# Human primary myotubes differentiated with or without IGF1: proteome at day 10 (1 to 320 of 640)

CD56-positive myoblasts isolated from human vastus lateralis biopsies were differentiated into myotubes for ten days in serum-free fusion medium containing palmitate, oleate and carnitine. One arm also received 100 ng/ml recombinant IGF1. IGF1 acts through its receptor and the PI3K–AKT pathway to promote myoblast fusion, protein synthesis and myotube growth. Both arms were grown from cells of the same four donors.

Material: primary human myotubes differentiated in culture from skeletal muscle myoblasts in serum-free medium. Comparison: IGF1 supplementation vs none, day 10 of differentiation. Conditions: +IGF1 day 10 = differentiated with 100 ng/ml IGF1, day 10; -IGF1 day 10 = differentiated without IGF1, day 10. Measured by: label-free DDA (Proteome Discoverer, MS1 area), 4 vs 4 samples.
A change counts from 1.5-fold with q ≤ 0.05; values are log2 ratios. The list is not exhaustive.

Of 4788 proteins tested, 337 were higher and 303 lower in “+IGF1 day 10” than in “-IGF1 day 10”.

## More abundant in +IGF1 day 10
  MYL1, Myosin light chain 1/3, skeletal muscle isoform [+3.5, 4/4 agree, q=0.006]
  PYGM, Glycogen phosphorylase, muscle form [+3.4, 4/4 agree, q=0.006]
  MYOM2, Myomesin-2 [+3.3, 4/4 agree, q=0.005]
  MYL3, Myosin light chain 3 [+3.1, 4/4 agree, q=0.02]
  PGAM2, Phosphoglycerate mutase 2 [+3.1, 4/4 agree, q=0.02]
  CSRP3, Cysteine and glycine-rich protein 3 [+3.1, 4/4 agree, q=0.009]
  CA3, Carbonic anhydrase 3 [+3.1, 4/4 agree, q=0.05]
  MYL2, Myosin regulatory light chain 2, ventricular/cardiac muscle isoform [+3.1, 4/4 agree, q=0.01]
  MYOM1, Myomesin-1 [+2.9, 4/4 agree, q=0.008]
  NT5DC2, 5'-nucleotidase domain-containing protein 2 [+2.9, 4/4 agree, q=0.005]
  TNNI2, Troponin I, fast skeletal muscle [+2.9, 4/4 agree, q=0.007]
  FITM1, Fat storage-inducing transmembrane protein 1 [+2.7, 2/2 agree, q=0.01]
  TNNT3, Troponin T, fast skeletal muscle [+2.6, 4/4 agree, q=0.007]
  MUSTN1, Musculoskeletal embryonic nuclear protein 1 [+2.6, 3/3 agree, q=0.01]
  SPEG, Striated muscle preferentially expressed protein kinase [+2.5, 3/3 agree, q=0.04]
  ATP1B4, Protein ATP1B4 [+2.5, 4/4 agree, q=0.01]
  QPRT, Nicotinate-nucleotide pyrophosphorylase [carboxylating] [+2.5, 4/4 agree, q=0.008]
  CAMK2B, Calcium/calmodulin-dependent protein kinase type II subunit beta [+2.5, 4/4 agree, q=0.008]
  L2HGDH, L-2-hydroxyglutarate dehydrogenase, mitochondrial [+2.4, 4/4 agree, q=0.005]
  ARHGAP12, Rho GTPase-activating protein 12 [+2.4, 4/4 agree, q=0.007]
  PACSIN1, Protein kinase C and casein kinase substrate in neurons protein 1 [+2.3, 4/4 agree, q=0.01]
  SMTN, Smoothelin [+2.2, 4/4 agree, q=0.006]
  MYOZ1, Myozenin-1 [+2.2, 3/3 agree, q=0.02]
  STBD1, Starch-binding domain-containing protein 1 [+2.2, 4/4 agree, q=0.009]
  EPHB1, Ephrin type-B receptor 1 [+2.2, 4/4 agree, q=0.007]
  ARVCF, Splicing regulator ARVCF [+2.1, 3/3 agree, q=0.03]
  CRYZL1, Quinone oxidoreductase-like protein 1 [+2.1, 4/4 agree, q=0.007]
  STAC3, SH3 and cysteine-rich domain-containing protein 3 [+2.1, 4/4 agree, q=0.01]
  MYL11, Myosin regulatory light chain 11 [+2.1, 4/4 agree, q=0.007]
  ANK1, Ankyrin-1 [+2.1, 4/4 agree, q=0.02]
  TRIM38, E3 ubiquitin-protein ligase TRIM38 [+2.1, 4/4 agree, q=0.02]
  SNAPIN, SNARE-associated protein Snapin [+2.1, 4/4 agree, q=0.005]
  FHL3, Four and a half LIM domains protein 3 [+2.0, 3/3 agree, q=0.02]
  HSPB6, Heat shock protein beta-6 [+2.0, 4/4 agree, q=0.009]
  UBAP2, Ubiquitin-associated protein 2 [+2.0, 4/4 agree, q=0.02]
  PFDN1, Prefoldin subunit 1 [+2.0, 3/3 agree, q=0.02]
  MYBPC2, Myosin-binding protein C, fast-type [+2.0, 4/4 agree, q=0.01]
  OTUD6B, Deubiquitinase OTUD6B [+2.0, 4/4 agree, q=0.02]
  DHX8, ATP-dependent RNA helicase DHX8 [+2.0, 4/4 agree, q=0.03]
  TNNC2, Troponin C, skeletal muscle [+1.9, 4/4 agree, q=0.03]
  TXLNB, Beta-taxilin [+1.9, 4/4 agree, q=0.009]
  CKMT2, Creatine kinase S-type, mitochondrial [+1.9, 4/4 agree, q=0.005]
  VWA5A, von Willebrand factor A domain-containing protein 5A [+1.9, 4/4 agree, q=0.005]
  GMPR, GMP reductase 1 [+1.9, 4/4 agree, q=0.01]
  MYL6B, Myosin light chain 6B [+1.9, 4/4 agree, q=0.01]
  SERPINF1, Pigment epithelium-derived factor [+1.9, 4/4 agree, q=0.02]
  EEF1A2, Elongation factor 1-alpha 2 [+1.8, 4/4 agree, q=0.004]
  SRL, Sarcalumenin [+1.8, 4/4 agree, q=0.006]
  AFAP1L1, Actin filament-associated protein 1-like 1 [+1.8, 4/4 agree, q=0.01]
  MYH3, Myosin-3 [+1.8, 4/4 agree, q=0.007]
  MYL6, Myosin light polypeptide 6 [+1.8, 4/4 agree, q=0.01]
  FKBP1A, Peptidyl-prolyl cis-trans isomerase FKBP1A [+1.8, 4/4 agree, q=0.01]
  SMYD1, Histone-lysine N-methyltransferase SMYD1 [+1.8, 4/4 agree, q=0.005]
  RAB9B, Ras-related protein Rab-9B [+1.8, 4/4 agree, q=0.03]
  MYOT, Myotilin [+1.8, 4/4 agree, q=0.005]
  MYBPH, Myosin-binding protein H [+1.7, 4/4 agree, q=0.02]
  TMEM70, Transmembrane protein 70, mitochondrial [+1.7, 4/4 agree, q=0.02]
  LMOD3, Leiomodin-3 [+1.7, 4/4 agree, q=0.006]
  ALPK3, Alpha-protein kinase 3 [+1.7, 4/4 agree, q=0.007]
  MYOM3, Myomesin-3 [+1.7, 4/4 agree, q=0.02]
  LAMA5, Laminin subunit alpha-5 [+1.7, 4/4 agree, q=0.02]
  PLXDC2, Plexin domain-containing protein 2 [+1.7, 3/3 agree, q=0.03]
  GM2A, Ganglioside GM2 activator [+1.7, 4/4 agree, q=0.01]
  DPP4, Dipeptidyl peptidase 4 [+1.6, 4/4 agree, q=0.006]
  TNRC6B, Trinucleotide repeat-containing gene 6B protein [+1.6, 4/4 agree, q=0.007]
  PSMA2, Proteasome subunit alpha type-2 [+1.6, 4/4 agree, q=0.007]
  GPD1, Glycerol-3-phosphate dehydrogenase [NAD(+)], cytoplasmic [+1.6, 4/4 agree, q=0.01]
  KLHL40, Kelch-like protein 40 [+1.6, 4/4 agree, q=0.005]
  COQ6, Ubiquinone biosynthesis monooxygenase COQ6, mitochondrial [+1.6, 3/3 agree, q=0.02]
  ABCB7, Iron-sulfur clusters transporter ABCB7, mitochondrial [+1.6, 4/4 agree, q=0.02]
  CASQ2, Calsequestrin-2 [+1.6, 4/4 agree, q=0.004]
  ENPP4, Bis(5'-adenosyl)-triphosphatase ENPP4 [+1.6, 4/4 agree, q=0.009]
  USP13, Ubiquitin carboxyl-terminal hydrolase 13 [+1.6, 4/4 agree, q=0.03]
  TRIM54, Tripartite motif-containing protein 54 [+1.6, 4/4 agree, q=0.005]
  LSM2, U6 snRNA-associated Sm-like protein LSm2 [+1.5, 4/4 agree, q=0.006]
  FKBP14, Peptidyl-prolyl cis-trans isomerase FKBP14 [+1.5, 4/4 agree, q=0.05]
  CORO6, Coronin-6 [+1.5, 4/4 agree, q=0.007]
  PROB1, Proline-rich basic protein 1 [+1.5, 4/4 agree, q=0.04]
  MYH1, Myosin-1 [+1.5, 4/4 agree, q=0.01]
  COQ8A, Atypical kinase COQ8A, mitochondrial [+1.5, 4/4 agree, q=0.007]
  CXorf38, Uncharacterized protein CXorf38 [+1.5, 4/4 agree, q=0.02]
  TBC1D9B, TBC1 domain family member 9B [+1.5, 4/4 agree, q=0.006]
  PATL1, Protein PAT1 homolog 1 [+1.5, 4/4 agree, q=0.04]
  SLC25A46, Mitochondrial outer membrane protein SLC25A46 [+1.5, 4/4 agree, q=0.005]
  DNAJB5, DnaJ homolog subfamily B member 5 [+1.4, 4/4 agree, q=0.01]
  GOLT1B, Vesicle transport protein GOT1B [+1.4, 4/4 agree, q=0.01]
  ANKRD1, Ankyrin repeat domain-containing protein 1 [+1.4, 4/4 agree, q=0.01]
  NUCB1, Nucleobindin-1 [+1.4, 4/4 agree, q=0.006]
  NUDT4, Diphosphoinositol polyphosphate phosphohydrolase 2 [+1.4, 3/3 agree, q=0.01]
  CKM, Creatine kinase M-type [+1.4, 4/4 agree, q=0.005]
  COL4A2, Collagen alpha-2(IV) chain [+1.4, 4/4 agree, q=0.02]
  ABCB6, ATP-binding cassette sub-family B member 6 [+1.4, 4/4 agree, q=0.02]
  SUCLG1, Succinate--CoA ligase [ADP/GDP-forming] subunit alpha, mitochondrial [+1.4, 4/4 agree, q=0.007]
  PPP1R12B, Protein phosphatase 1 regulatory subunit 12B [+1.4, 4/4 agree, q=0.007]
  MRPL28, Large ribosomal subunit protein bL28m [+1.3, 4/4 agree, q=0.01]
  SLC39A14, Metal cation symporter ZIP14 [+1.3, 4/4 agree, q=0.04]
  SPTB, Spectrin beta chain, erythrocytic [+1.3, 4/4 agree, q=0.02]
  RSC1A1, Regulatory solute carrier protein family 1 member 1 [+1.3, 4/4 agree, q=0.02]
  FAM3C, Protein FAM3C [+1.3, 4/4 agree, q=0.01]
  GRPEL1, GrpE protein homolog 1, mitochondrial [+1.3, 4/4 agree, q=0.02]
  STIM1, Stromal interaction molecule 1 [+1.3, 4/4 agree, q=0.005]
  ATP2A1, Sarcoplasmic/endoplasmic reticulum calcium ATPase 1 [+1.3, 4/4 agree, q=0.009]
  COQ9, Ubiquinone biosynthesis protein COQ9, mitochondrial [+1.3, 4/4 agree, q=0.01]
  ENO3, Beta-enolase [+1.3, 4/4 agree, q=0.005]
  ENDOG, Endonuclease G, mitochondrial [+1.3, 4/4 agree, q=0.02]
  LDB3, LIM domain-binding protein 3 [+1.3, 4/4 agree, q=0.006]
  PPT1, Palmitoyl-protein thioesterase 1 [+1.3, 4/4 agree, q=0.008]
  THTPA, Thiamine-triphosphatase [+1.3, 4/4 agree, q=0.02]
  MAPRE2, Microtubule-associated protein RP/EB family member 2 [+1.3, 4/4 agree, q=0.01]
  TNNT1, Troponin T, slow skeletal muscle [+1.3, 4/4 agree, q=0.004]
  RCSD1, CapZ-interacting protein [+1.2, 4/4 agree, q=0.008]
  AKR1C2, Aldo-keto reductase family 1 member C2 [+1.2, 4/4 agree, q=0.04]
  RBM24, RNA-binding protein 24 [+1.2, 4/4 agree, q=0.008]
  HECTD3, E3 ubiquitin-protein ligase HECTD3 [+1.2, 4/4 agree, q=0.01]
  MYH7, Myosin-7 [+1.2, 4/4 agree, q=0.03]
  MYL4, Myosin light chain 4 [+1.2, 4/4 agree, q=0.02]
  OS9, Protein OS-9 [+1.2, 4/4 agree, q=0.02]
  DCTN6, Dynactin subunit 6 [+1.2, 4/4 agree, q=0.02]
  OPTN, Optineurin [+1.2, 4/4 agree, q=0.02]
  TRAFD1, TRAF-type zinc finger domain-containing protein 1 [+1.2, 4/4 agree, q=0.02]
  ANKRD44, Serine/threonine-protein phosphatase 6 regulatory ankyrin repeat subunit B [+1.2, 4/4 agree, q=0.02]
  FAM50A, Protein FAM50A [+1.2, 4/4 agree, q=0.007]
  HSP90AB3P, Putative heat shock protein HSP 90-beta-3 [+1.2, 2/2 agree, q=0.03]
  PFKM, ATP-dependent 6-phosphofructokinase, muscle type [+1.2, 4/4 agree, q=0.005]
  PREPL, Prolyl endopeptidase-like [+1.2, 4/4 agree, q=0.005]
  FABP3, Fatty acid-binding protein, heart [+1.2, 4/4 agree, q=0.02]
  PLXNB2, Plexin-B2 [+1.2, 4/4 agree, q=0.005]
  ARHGEF1, Rho guanine nucleotide exchange factor 1 [+1.2, 4/4 agree, q=0.01]
  MRPS25, Small ribosomal subunit protein mS25 [+1.1, 4/4 agree, q=0.02]
  DCLK1, Serine/threonine-protein kinase DCLK1 [+1.1, 4/4 agree, q=0.007]
  PDCL, Phosducin-like protein [+1.1, 4/4 agree, q=0.05]
  PTRHD1, Putative peptidyl-tRNA hydrolase PTRHD1 [+1.1, 4/4 agree, q=0.006]
  GLRX, Glutaredoxin-1 [+1.1, 4/4 agree, q=0.006]
  HOMER1, Homer protein homolog 1 [+1.1, 4/4 agree, q=0.03]
  EXOC1, Exocyst complex component 1 [+1.1, 4/4 agree, q=0.03]
  IFT27, Intraflagellar transport protein 27 homolog [+1.1, 4/4 agree, q=0.04]
  PADI2, Protein-arginine deiminase type-2 [+1.1, 4/4 agree, q=0.03]
  RELCH, RAB11-binding protein RELCH [+1.1, 4/4 agree, q=0.02]
  OSTC, Oligosaccharyltransferase complex subunit OSTC [+1.1, 3/3 agree, q=0.02]
  PTPN12, Tyrosine-protein phosphatase non-receptor type 12 [+1.1, 4/4 agree, q=0.02]
  SPARC, SPARC [+1.1, 4/4 agree, q=0.006]
  UBE2G1, Ubiquitin-conjugating enzyme E2 G1 [+1.1, 4/4 agree, q=0.01]
  GAMT, Guanidinoacetate N-methyltransferase [+1.1, 4/4 agree, q=0.006]
  JPH1, Junctophilin-1 [+1.1, 4/4 agree, q=0.02]
  LIMCH1, LIM and calponin homology domains-containing protein 1 [+1.1, 4/4 agree, q=0.01]
  ELAVL2, ELAV-like protein 2 [+1.1, 4/4 agree, q=0.006]
  CACNB1, Voltage-dependent L-type calcium channel subunit beta-1 [+1.1, 4/4 agree, q=0.01]
  MAP3K4, Mitogen-activated protein kinase kinase kinase 4 [+1.1, 4/4 agree, q=0.04]
  ATP2C1, Calcium-transporting ATPase type 2C member 1 [+1.1, 4/4 agree, q=0.02]
  DGLUCY, D-glutamate cyclase, mitochondrial [+1.1, 4/4 agree, q=0.008]
  PARK7, Parkinson disease protein 7 [+1.1, 4/4 agree, q=0.01]
  MOCS2, Molybdopterin synthase catalytic subunit [+1.1, 4/4 agree, q=0.009]
  HSPB2, Heat shock protein beta-2 [+1.1, 4/4 agree, q=0.03]

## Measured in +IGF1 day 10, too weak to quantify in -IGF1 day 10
  PLCL1, Inactive phospholipase C-like protein 1 [4/4 replicates]
  MAPKAPK3, MAP kinase-activated protein kinase 3 [4/4 replicates]
  IMP4, U3 small nucleolar ribonucleoprotein protein IMP4 [4/4 replicates]
  RRAD, GTP-binding protein RAD [4/4 replicates]
  S100A1, Protein S100-A1 [4/4 replicates]
  MLIP, Muscular LMNA-interacting protein [4/4 replicates]
  STIM2, Stromal interaction molecule 2 [4/4 replicates]
  CPEB2, Cytoplasmic polyadenylation element-binding protein 2 [4/4 replicates]
  FASTKD5, FAST kinase domain-containing protein 5, mitochondrial [4/4 replicates]
  ZNF806, Zinc finger protein 806 [4/4 replicates]
  LRRC39, Leucine-rich repeat-containing protein 39 [4/4 replicates]
  SCN4A, Sodium channel protein type 4 subunit alpha [4/4 replicates]
  TBC1D1, TBC1 domain family member 1 [4/4 replicates]
  SEMG2, Semenogelin-2 [4/4 replicates]

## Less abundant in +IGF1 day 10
  ZFYVE1, Zinc finger FYVE domain-containing protein 1 [-4.5, 4/4 agree, q=0.005]
  TFPI2, Tissue factor pathway inhibitor 2 [-3.8, 4/4 agree, q=0.005]
  CASP9, Caspase-9 [-3.0, 3/3 agree, q=0.01]
  RECK, Reversion-inducing cysteine-rich protein with Kazal motifs [-3.0, 4/4 agree, q=0.01]
  SMPD4, Sphingomyelin phosphodiesterase 4 [-2.9, 4/4 agree, q=0.006]
  PPL, Periplakin [-2.9, 4/4 agree, q=0.03]
  HCCS, Holocytochrome c-type synthase [-2.8, 4/4 agree, q=0.005]
  C3, Complement C3 [-2.8, 4/4 agree, q=0.02]
  GREM1, Gremlin-1 [-2.7, 3/3 agree, q=0.02]
  MELTF, Melanotransferrin [-2.6, 4/4 agree, q=0.005]
  PIP5K1A, Phosphatidylinositol 4-phosphate 5-kinase type-1 alpha [-2.4, 4/4 agree, q=0.02]
  RAPGEF6, Rap guanine nucleotide exchange factor 6 [-2.4, 4/4 agree, q=0.005]
  NLRX1, NLR family member X1 [-2.4, 4/4 agree, q=0.04]
  ARL6IP6, ADP-ribosylation factor-like protein 6-interacting protein 6 [-2.4, 3/3 agree, q=0.01]
  SUPT6H, Transcription elongation factor SPT6 [-2.3, 4/4 agree, q=0.01]
  ACOX3, Peroxisomal acyl-coenzyme A oxidase 3 [-2.2, 4/4 agree, q=0.02]
  FRMD8, FERM domain-containing protein 8 [-2.2, 4/4 agree, q=0.008]
  RRP1, Ribosomal RNA processing protein 1 homolog A [-2.1, 4/4 agree, q=0.02]
  DCAF13, DDB1- and CUL4-associated factor 13 [-1.9, 3/3 agree, q=0.01]
  RNF40, E3 ubiquitin-protein ligase BRE1B [-1.9, 4/4 agree, q=0.03]
  BST1, ADP-ribosyl cyclase/cyclic ADP-ribose hydrolase 2 [-1.8, 4/4 agree, q=0.004]
  ARL6IP4, ADP-ribosylation factor-like protein 6-interacting protein 4 [-1.8, 4/4 agree, q=0.005]
  CYGB, Cytoglobin [-1.8, 4/4 agree, q=0.009]
  FTH1, Ferritin heavy chain [-1.8, 4/4 agree, q=0.03]
  KRT7, Keratin, type II cytoskeletal 7 [-1.8, 4/4 agree, q=0.005]
  L1CAM, Neural cell adhesion molecule L1 [-1.8, 4/4 agree, q=0.005]
  NTN4, Netrin-4 [-1.7, 3/3 agree, q=0.05]
  EHHADH, Peroxisomal bifunctional enzyme [-1.7, 4/4 agree, q=0.01]
  TAB2, TGF-beta-activated kinase 1 and MAP3K7-binding protein 2 [-1.7, 4/4 agree, q=0.03]
  MXRA8, Matrix remodeling-associated protein 8 [-1.7, 4/4 agree, q=0.008]
  TNXB, Tenascin-X [-1.7, 4/4 agree, q=0.02]
  NOTCH2, Neurogenic locus notch homolog protein 2 [-1.7, 4/4 agree, q=0.02]
  EFEMP2, EGF-containing fibulin-like extracellular matrix protein 2 [-1.7, 4/4 agree, q=0.01]
  PDS5A, Sister chromatid cohesion protein PDS5 homolog A [-1.7, 3/3 agree, q=0.03]
  MOXD1, DBH-like monooxygenase protein 1 [-1.6, 4/4 agree, q=0.005]
  NFIC, Nuclear factor 1 C-type [-1.6, 4/4 agree, q=0.02]
  H1-5, Histone H1.5 [-1.6, 4/4 agree, q=0.006]
  NUP133, Nuclear pore complex protein Nup133 [-1.6, 4/4 agree, q=0.03]
  ACAD9, Complex I assembly factor ACAD9, mitochondrial [-1.6, 4/4 agree, q=0.02]
  FGF2, Fibroblast growth factor 2 [-1.6, 4/4 agree, q=0.04]
  POGZ, Pogo transposable element with ZNF domain [-1.6, 4/4 agree, q=0.02]
  PTX3, Pentraxin-related protein PTX3 [-1.5, 4/4 agree, q=0.03]
  ANPEP, Aminopeptidase N [-1.5, 4/4 agree, q=0.004]
  SOD3, Extracellular superoxide dismutase [Cu-Zn] [-1.5, 4/4 agree, q=0.007]
  GDI1, Rab GDP dissociation inhibitor alpha [-1.5, 4/4 agree, q=0.03]
  SPIN1, Spindlin-1 [-1.5, 4/4 agree, q=0.02]
  SLC44A1, Choline transporter-like protein 1 [-1.5, 4/4 agree, q=0.009]
  AK5, Adenylate kinase isoenzyme 5 [-1.5, 4/4 agree, q=0.02]
  RANBP10, Ran-binding protein 10 [-1.4, 4/4 agree, q=0.005]
  H1-3, Histone H1.3 [-1.4, 4/4 agree, q=0.005]
  ALDH3B1, Aldehyde dehydrogenase family 3 member B1 [-1.4, 3/3 agree, q=0.03]
  HSD3B7, 3 beta-hydroxysteroid dehydrogenase type 7 [-1.4, 4/4 agree, q=0.02]
  LAMA1, Laminin subunit alpha-1 [-1.4, 4/4 agree, q=0.04]
  PLPP3, Phospholipid phosphatase 3 [-1.4, 4/4 agree, q=0.02]
  PTPRS, Receptor-type tyrosine-protein phosphatase S [-1.4, 4/4 agree, q=0.02]
  CD9, CD9 antigen [-1.4, 4/4 agree, q=0.004]
  UBE2F, NEDD8-conjugating enzyme UBE2F [-1.4, 4/4 agree, q=0.005]
  KRT19, Keratin, type I cytoskeletal 19 [-1.4, 4/4 agree, q=0.03]
  AKT3, RAC-gamma serine/threonine-protein kinase [-1.4, 4/4 agree, q=0.02]
  CDC42EP3, Cdc42 effector protein 3 [-1.3, 3/3 agree, q=0.03]
  CAV1, Caveolin-1 [-1.3, 4/4 agree, q=0.005]
  ANKRD2, Ankyrin repeat domain-containing protein 2 [-1.3, 4/4 agree, q=0.01]
  NT5E, 5'-nucleotidase [-1.3, 4/4 agree, q=0.005]
  PTTG1IP, Pituitary tumor-transforming gene 1 protein-interacting protein [-1.3, 4/4 agree, q=0.005]
  AP1B1, AP-1 complex subunit beta-1 [-1.3, 4/4 agree, q=0.03]
  GDF15, Growth/differentiation factor 15 [-1.3, 4/4 agree, q=0.03]
  ATP1B1, Sodium/potassium-transporting ATPase subunit beta-1 [-1.3, 4/4 agree, q=0.02]
  SMARCA1, SWI/SNF-related matrix-associated actin-dependent regulator of chromatin subfamily A member 1 [-1.3, 4/4 agree, q=0.01]
  GLUL, Glutamine synthetase [-1.3, 4/4 agree, q=0.005]
  BLOC1S4, Biogenesis of lysosome-related organelles complex 1 subunit 4 [-1.3, 4/4 agree, q=0.009]
  SERPINE1, Plasminogen activator inhibitor 1 [-1.3, 4/4 agree, q=0.02]
  SEPTIN7, Septin-7 [-1.3, 4/4 agree, q=0.05]
  EXOSC9, Exosome complex component RRP45 [-1.3, 4/4 agree, q=0.009]
  VPS41, Vacuolar protein sorting-associated protein 41 homolog [-1.2, 4/4 agree, q=0.01]
  CDK5, Cyclin-dependent kinase 5 [-1.2, 4/4 agree, q=0.01]
  FTL, Ferritin light chain [-1.2, 3/3 agree, q=0.05]
  GGT5, Glutathione hydrolase 5 proenzyme [-1.2, 4/4 agree, q=0.008]
  NUP88, Nuclear pore complex protein Nup88 [-1.2, 4/4 agree, q=0.02]
  CAPN5, Calpain-5 [-1.2, 4/4 agree, q=0.04]
  RUNX1, Runt-related transcription factor 1 [-1.2, 4/4 agree, q=0.005]
  ANXA10, Annexin A10 [-1.2, 4/4 agree, q=0.03]
  CRNKL1, Crooked neck-like protein 1 [-1.2, 4/4 agree, q=0.006]
  EDIL3, EGF-like repeat and discoidin I-like domain-containing protein 3 [-1.2, 3/3 agree, q=0.04]
  WIPF1, WAS/WASL-interacting protein family member 1 [-1.2, 4/4 agree, q=0.02]
  TCF4, Transcription factor 4 [-1.2, 4/4 agree, q=0.04]
  CCN1, CCN family member 1 [-1.2, 4/4 agree, q=0.01]
  RAB11A, Ras-related protein Rab-11A [-1.2, 3/3 agree, q=0.03]
  RBBP5, Retinoblastoma-binding protein 5 [-1.2, 4/4 agree, q=0.005]
  KRT18, Keratin, type I cytoskeletal 18 [-1.1, 4/4 agree, q=0.02]
  PXN, Paxillin [-1.1, 4/4 agree, q=0.03]
  LPAR1, Lysophosphatidic acid receptor 1 [-1.1, 4/4 agree, q=0.01]
  TSPAN14, Tetraspanin-14 [-1.1, 4/4 agree, q=0.01]
  PTGFRN, Prostaglandin F2 receptor negative regulator [-1.1, 4/4 agree, q=0.006]
  POTEF, POTE ankyrin domain family member F [-1.1, 4/4 agree, q=0.03]
  SNX9, Sorting nexin-9 [-1.1, 4/4 agree, q=0.008]
  LACC1, Purine nucleoside phosphorylase LACC1 [-1.1, 4/4 agree, q=0.008]
  PTGES, Prostaglandin E synthase [-1.1, 4/4 agree, q=0.006]
  LRRN4CL, LRRN4 C-terminal-like protein [-1.1, 4/4 agree, q=0.01]
  AGAP3, Arf-GAP with GTPase, ANK repeat and PH domain-containing protein 3 [-1.1, 4/4 agree, q=0.03]
  BRD3, Bromodomain-containing protein 3 [-1.1, 4/4 agree, q=0.05]
  MYLK, Myosin light chain kinase, smooth muscle [-1.1, 4/4 agree, q=0.02]
  DNAH8, Dynein axonemal heavy chain 8 [-1.1, 4/4 agree, q=0.01]
  DEK, Protein DEK [-1.1, 4/4 agree, q=0.005]
  WDR5, WD repeat-containing protein 5 [-1.1, 4/4 agree, q=0.009]
  MCMBP, Mini-chromosome maintenance complex-binding protein [-1.1, 4/4 agree, q=0.04]
  SRSF11, Serine/arginine-rich splicing factor 11 [-1.1, 4/4 agree, q=0.03]
  NUP85, Nuclear pore complex protein Nup85 [-1.1, 4/4 agree, q=0.007]
  FKBP5, Peptidyl-prolyl cis-trans isomerase FKBP5 [-1.0, 4/4 agree, q=0.04]
  LLGL1, Lethal(2) giant larvae protein homolog 1 [-1.0, 4/4 agree, q=0.01]
  FADS2, Acyl-CoA 6-desaturase [-1.0, 4/4 agree, q=0.02]
  DCN, Decorin [-1.0, 4/4 agree, q=0.007]
  S100A8, Protein S100-A8 [-1.0, 4/4 agree, q=0.04]
  NUP214, Nuclear pore complex protein Nup214 [-1.0, 4/4 agree, q=0.05]
  HMGB2, High mobility group protein B2 [-1.0, 4/4 agree, q=0.006]
  CYRIA, CYFIP-related Rac1 interactor A [-1.0, 4/4 agree, q=0.005]
  CAV3, Caveolin-3 [-1.0, 4/4 agree, q=0.005]
  H2AC20, Histone H2A type 2-C [-1.0, 4/4 agree, q=0.006]
  EXOSC7, Exosome complex component RRP42 [-1.0, 4/4 agree, q=0.008]
  STX2, Syntaxin-2 [-1.0, 4/4 agree, q=0.03]
  HMGB1, High mobility group protein B1 [-1.0, 4/4 agree, q=0.03]
  RAD21, Double-strand-break repair protein rad21 homolog [-1.0, 4/4 agree, q=0.02]
  SPTBN2, Spectrin beta chain, non-erythrocytic 2 [-1.0, 4/4 agree, q=0.006]
  NGFR, Tumor necrosis factor receptor superfamily member 16 [-1.0, 4/4 agree, q=0.02]
  TRMT5, tRNA (guanine(37)-N(1))-methyltransferase [-1.0, 4/4 agree, q=0.007]
  H2AC21, Histone H2A type 2-B [-1.0, 4/4 agree, q=0.01]
  EMD, Emerin [-1.0, 4/4 agree, q=0.04]
  ENG, Endoglin [-1.0, 4/4 agree, q=0.01]
  FGD4, FYVE, RhoGEF and PH domain-containing protein 4 [-1.0, 4/4 agree, q=0.04]
  MIB1, E3 ubiquitin-protein ligase MIB1 [-1.0, 4/4 agree, q=0.008]
  ITGB5, Integrin beta-5 [-1.0, 4/4 agree, q=0.009]
  MACROH2A1, Core histone macro-H2A.1 [-1.0, 4/4 agree, q=0.005]
  MAK16, Protein MAK16 homolog [-1.0, 4/4 agree, q=0.05]
  MGST1, Microsomal glutathione S-transferase 1 [-1.0, 4/4 agree, q=0.01]
  TSPAN6, Tetraspanin-6 [-1.0, 4/4 agree, q=0.01]
  HMGA1, High mobility group protein HMG-I/HMG-Y [-1.0, 4/4 agree, q=0.005]
  CAV2, Caveolin-2 [-1.0, 4/4 agree, q=0.02]
  VMA21, Vacuolar ATPase assembly integral membrane protein VMA21 [-1.0, 4/4 agree, q=0.03]
  ZNF512, Zinc finger protein 512 [-1.0, 4/4 agree, q=0.03]
  WRNIP1, ATPase WRNIP1 [-1.0, 4/4 agree, q=0.03]
  SIL1, Nucleotide exchange factor SIL1 [-1.0, 4/4 agree, q=0.05]
  SQOR, Sulfide:quinone oxidoreductase, mitochondrial [-0.9, 4/4 agree, q=0.006]
  MFSD10, Major facilitator superfamily domain-containing protein 10 [-0.9, 4/4 agree, q=0.009]
  DDR2, Discoidin domain-containing receptor 2 [-0.9, 4/4 agree, q=0.03]
  EBNA1BP2, Probable rRNA-processing protein EBP2 [-0.9, 4/4 agree, q=0.02]
  BAZ1B, Tyrosine-protein kinase BAZ1B [-0.9, 4/4 agree, q=0.05]
  TTC3, E3 ubiquitin-protein ligase TTC3 [-0.9, 4/4 agree, q=0.006]
  TMPO, Lamina-associated polypeptide 2, isoforms beta/gamma [-0.9, 4/4 agree, q=0.008]
  RND3, Rho-related GTP-binding protein RhoE [-0.9, 4/4 agree, q=0.04]
  CNOT7, CCR4-NOT transcription complex subunit 7 [-0.9, 4/4 agree, q=0.01]
  CDH13, Cadherin-13 [-0.9, 4/4 agree, q=0.005]
  SNRPC, U1 small nuclear ribonucleoprotein C [-0.9, 4/4 agree, q=0.006]
  NAV2, Neuron navigator 2 [-0.9, 4/4 agree, q=0.006]
  DDX24, ATP-dependent RNA helicase DDX24 [-0.9, 4/4 agree, q=0.02]

Sarcomere components (MYL1, MYL2, MYL3, MYOM1, MYOM2, TNNI2, TNNT3, MYOZ1) and muscle energy enzymes such as PYGM, PGAM2 and CA3 sit at the top of the IGF1-higher side. The lower side carries proteins more typical of non-fusing mesenchymal or fibroblast-like cells, such as GREM1, TFPI2, C3 and CAV1. Primary cultures mix myotubes with unfused cells, so part of the difference may reflect how much of each culture has become myotube.